Pseudomonas aeruginosa Type II secretion system protein E (xcpR) [Q00512]

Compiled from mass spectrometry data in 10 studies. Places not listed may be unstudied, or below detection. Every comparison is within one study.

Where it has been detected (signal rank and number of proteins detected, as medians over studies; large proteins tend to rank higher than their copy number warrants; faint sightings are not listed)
* cultured cells (Pseudomonas aeruginosa with Pseudomonas phage WCHPA-P1)  #1700 of 3400 (1 study)
* cultured cells  #1900 of 3300 (9 studies, middle half 1800 to 2100)
* cultured cells (Pseudomonas aeruginosa with Pseudomonas phage phiKZ)  #2100 of 3300 (1 study)

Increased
* carbenicillin (4 h) vs untreated 4 h control, in Pseudomonas aeruginosa clinical isolate LESB58 grown in cation-adjusted Mueller-Hinton broth: 1.8-fold (n=4)